**ATP6V1A (ATPase H+ transporting V1 subunit A) in Chlorocebus sabaeus [A0A0D9R392]**

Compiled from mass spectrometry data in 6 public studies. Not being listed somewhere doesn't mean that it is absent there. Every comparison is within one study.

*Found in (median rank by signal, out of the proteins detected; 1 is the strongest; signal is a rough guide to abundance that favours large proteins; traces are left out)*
• Vero E6 cells (Chlorocebus sabaeus with Severe acute respiratory syndrome coronavirus 2) [#360 of 4300 (5 studies, 280 to 850)]
• COS-7 cells [#1300 of 7900 (1 study)]
• Vero E6 cells [#1200 of 5100 (2 studies, 900 to 1500)]